== N,N-Dimethylarginine ==

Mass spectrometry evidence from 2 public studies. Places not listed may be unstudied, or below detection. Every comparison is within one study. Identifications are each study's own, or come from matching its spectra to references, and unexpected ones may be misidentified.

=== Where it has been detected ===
• hypothalamus neurons (Mus musculus)  1 study
• embryonic liver (Mus musculus)  1 study
• embryonic cerebrospinal fluid (Mus musculus)  1 study
• blood serum (Mus musculus)  1 study